Chlorocebus sabaeus CRIP2 (Cysteine rich protein 2)

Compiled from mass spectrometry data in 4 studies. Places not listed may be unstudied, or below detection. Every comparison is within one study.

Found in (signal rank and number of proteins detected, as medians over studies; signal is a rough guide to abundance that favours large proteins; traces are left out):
- COS-7 cells  no. 500 of 7900 (1 study)
- Vero E6 cells (Chlorocebus sabaeus with Severe acute respiratory syndrome coronavirus 2)  no. 690 of 4400 (3 studies, 210 to 2100)
- Vero E6 cells  no. 1200 of 5100 (2 studies, 520 to 1900)